ucp10 – UBX domain-containing protein 10, Schizosaccharomyces pombe

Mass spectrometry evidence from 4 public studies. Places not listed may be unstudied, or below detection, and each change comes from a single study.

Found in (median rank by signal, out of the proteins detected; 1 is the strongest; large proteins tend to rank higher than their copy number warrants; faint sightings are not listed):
cultured cells  rank 1600 of 2400 (2 studies, 790 to 2500)

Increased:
fission yeast p41-nmt1:slp1 cells grown in EMM; thiamine (6 h, slp1 repression) vs 0 h: 4.6x (n=4)
Schizosaccharomyces pombe whole-cell lysates; phosphate-free medium for 4 h vs before starvation: 1.5x
Schizosaccharomyces pombe whole-cell lysates; phosphate-free medium for 8 h vs before starvation: 1.5x
Schizosaccharomyces pombe whole-cell lysates; phosphate-free medium for 12 h vs before starvation: 1.4x
Schizosaccharomyces pombe whole-cell lysates; phosphate-free medium for 24 h vs before starvation: 1.4x